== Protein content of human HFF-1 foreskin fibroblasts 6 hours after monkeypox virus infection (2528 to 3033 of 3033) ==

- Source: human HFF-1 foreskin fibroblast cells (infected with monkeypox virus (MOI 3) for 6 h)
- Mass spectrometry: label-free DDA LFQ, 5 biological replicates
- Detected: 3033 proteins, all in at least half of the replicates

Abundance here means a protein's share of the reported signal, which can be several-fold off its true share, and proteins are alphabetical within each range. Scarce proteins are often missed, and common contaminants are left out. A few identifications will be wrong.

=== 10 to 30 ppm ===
- AAMDC
- ABCC4
- ACAD9
- ACADSB
- ACOX3
- ACP2
- ADA
- ADD3
- ADISSP
- ADPRS
- AFG3L2
- AGA
- AGL
- AGO2
- AIDA
- AK5
- AK6
- AKAP6
- AKT1S1
- ALAD
- ANLN
- AP3M1
- APIP
- APLP2
- ARFGEF2
- ARFIP2
- ARPP19
- ASCC2
- ASMTL
- ATG16L1
- ATG4B
- ATG5
- ATP5IF1
- B4GALT1
- BICC1
- BICD2
- BIN3
- BOD1L1
- BPGM
- BRCC3
- BSDC1
- C4A/C4B
- CACNA2D1
- CAMK1
- CAMK2B
- CAMK2G
- CANT1
- CAPN5
- CASP4
- CASP7
- CBX1
- CC2D1B
- CCDC9
- CCND1
- CD46
- CDC42EP1
- CDKN2AIP
- CDS2
- CERCAM
- CERT1
- CHLSN
- CISD1
- CISD2
- CMAS
- CNOT2
- COBLL1
- COG5
- COL4A2
- COMMD4
- COMMD8
- COPS7B
- COPS8
- COPZ2
- COX20
- CPQ
- CPSF1
- CRLF3
- CRYZL1
- CSNK1A1
- CSTF1
- CSTF2
- CSTF2T
- CSTF3
- CTBP2
- CTCF
- CTIF
- CTSK
- CUL7
- CYP20A1
- DAP
- DAPK3
- DCAF7
- DCK
- DDX3Y
- DEGS1
- DENND10/DENND10P1
- DKK1
- DLG5
- DNAJB12
- DOCK10
- DOP1B
- DPP9
- DYNLL1
- ECM1
- EHBP1
- EIF2B2
- EIF4E2
- ELAC2
- ELOA
- ENDOD1
- EOGT
- EPG5
- EPM2AIP1
- ERAP2
- ERLEC1
- EXOC2
- EXOSC7
- FADS1
- FAM118B
- FAM98B
- FBXL18
- FCGRT
- FCHO2
- FN3KRP
- GABARAPL2
- GALNS
- GATD1
- GDF15
- GID8
- GLRX5
- GLT8D2
- GNAI3
- GNPDA2
- GPKOW
- GRAMD2B
- GRWD1
- GSTM4
- HDHD2
- HEATR1
- HEATR5A
- HOMER3
- HS2ST1
- HTATIP2
- HYPK
- IFIT5
- IFT27
- IGBP1
- IKBKG
- IL6ST
- INPP4B
- IRAK4
- IRF2BP2
- ISOC2
- ITCH
- ITGA4
- JAGN1
- KCTD10
- KDM1A
- KIF1C
- KYAT3
- L1CAM
- LANCL2
- LHPP
- LIN7C
- LRCH3
- LRSAM1
- LSM6
- LUC7L
- MACROD1
- MAN1A2
- MANBAL
- MAP3K20
- MAP4K5
- MCMBP
- MCRIP1
- MCU
- MECR
- MEPCE
- METTL26
- MINPP1
- MKI67
- MMAB
- MOB4
- MPDU1
- MPHOSPH10
- MRPL1
- MRPL13
- MRPL15
- MRPL19
- MRPL27
- MRPL28
- MRPL38
- MRPL47
- MRPL50
- MRPL58
- MRPS2
- MRPS23
- MRPS25
- MRPS31
- MRPS5
- MRPS6
- MTCL1
- MTHFD2
- MXRA7
- NAB2
- NAV1
- NCBP2
- NCOR2
- NDUFA12
- NDUFA7
- NDUFAF4
- NDUFS4
- NDUFS8
- NF1
- NFU1
- NID2
- NIF3L1
- NIFK
- NIT1
- NME3
- NOB1
- NOL6
- NOP16
- NOTCH3
- NPM3
- NR2F2
- NT5C
- NTPCR
- NUBP2
- NUP160
- NUP85
- NUPR1
- OCRL
- OTUD6B
- OXA1L
- PAF1
- PAIP1
- PALS1
- PAM
- PANK4
- PARG
- PATL1
- PBK
- PDCL3
- PDP1
- PELP1
- PEX14
- PGAM5
- PGM5
- PIEZO1
- PIGT
- PLA2G15
- POLR2I
- PPAT
- PPCS
- PPP2R5C
- PPP6C
- PRC1
- PRKAB1
- PRKAG1
- PRPSAP1
- PRRC2B
- PTPN9
- PTRH2
- PUS1
- PYCR3
- PYM1
- RAB22A
- RAB23
- RABGAP1
- RABL6
- RBM12B
- RBM28
- REEP3
- RETREG3
- RFC4
- RGS10
- RHOT2
- RILPL1
- RIN1
- RIPK2
- RIPOR1
- RNF114
- RNF181
- RNF185
- RPAP3
- RRAGC/RRAGD
- RRP1
- RRP9
- RTCA
- SAP18
- SASH1
- SCAF8
- SCAMP1
- SCO1
- SDF2L1
- SEH1L
- SEPHS1
- SERINC1
- SETD3
- SHC1
- SLC12A9
- SLC1A4
- SLC35A4
- SLC38A10
- SLC44A2
- SLMAP
- SMAD3
- SMAD5
- SMCHD1
- SMPD1
- SNX8
- SON
- SOWAHC
- SPR
- SRA1
- SRSF4
- SSH1
- STAT5B
- STBD1
- STC1
- STK39
- STX18
- SURF6
- SUSD2
- SYNJ2BP
- TANC1
- TAOK1
- TBC1D10B
- TBC1D17
- TBC1D22A
- TCEAL9
- TEX10
- THOC6
- TIA1
- TIMM9
- TIMP2
- TK1
- TLE5
- TMEM11
- TNFRSF12A
- TOMM22
- TOR1B
- TRADD
- TRAPPC8
- TRIM21
- TRIM26
- TRIR
- TRMT61A
- TRNT1
- TSFM
- TXN2
- UBE2H
- UBE2O
- UBL7
- UBR1
- UBXN6
- UTP15
- UTP18
- VPS26B
- VPS37A
- VPS41
- WDR43
- WDR55
- WDR91
- WLS
- WNK1
- WNT5B
- YTHDC1
- ZC3H7A
- ZFP36L1
- ZFP36L2
- ZNF579
- ZNF598

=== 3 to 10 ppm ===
- AGTRAP
- ARFGEF1
- ATG12
- AUP1
- B3GAT3
- BNIP2
- BTN2A1
- CBLL1
- CCDC92
- CEBPZ
- CHUK
- CIAO1
- CNST
- COL16A1
- CTDP1
- CYGB
- DDB2
- DDX56
- DHPS
- DHRSX
- DNAJC1
- DPF2
- EARS2
- EDEM3
- EEPD1
- EIF2D
- EMC3
- FMNL3
- FRG1
- GAMT
- GFPT2
- GSTT2B/GSTT2
- GTF2E1
- GTF2F1
- GTPBP1
- HDDC2
- IFT25
- IMP4
- INTS3
- KIF3B
- KNL1
- LRBA
- LSG1
- LSM3
- MAN2B2
- MAP4K3
- MFSD10
- MKRN2
- MLST8
- MPHOSPH6
- MPI
- MROH1
- MRPL17
- MRPS30
- MRPS35
- MTA1
- MTSS2
- NAA25
- NDUFV3
- NFKBIB
- NFX1
- NIPSNAP3A
- NISCH
- NOL9
- NOMO1
- NOSIP
- NUP35
- OCIAD2
- OTUD4
- PCF11
- PDHX
- PEX19
- PLEKHA5
- PLIN2
- PNO1
- POGZ
- POLR2L
- PRKCI
- PSG4
- PSMB10
- PTGIS
- PUS7
- QRICH1
- QSOX2
- RB1
- RIN2
- RING1
- RNF25
- RNMT
- RPP40
- RRP1B
- SAMD4A
- SAMD4B
- SGPL1
- SHOC2
- SMAP1
- SPG21
- SRPK2
- ST7
- STK38
- TAB1
- TAP1
- TBX3
- TCP11L1
- TMEM126A
- TMEM179B
- TMEM87B
- TOM1L2
- TRAFD1
- TRAPPC3
- TXNRD2
- UBASH3B
- UBE3A
- UBL5
- UFSP2
- UGGT2
- UIMC1
- USP16
- USP39
- USP53
- UTP14A
- VPS39
- WASF1
- XPO7
- ZC2HC1A
- ZC3H4
- ZFAND2B
- ZNF622

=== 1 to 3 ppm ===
- DCXR
- DNAJC6
- FBLN5
- LYPD3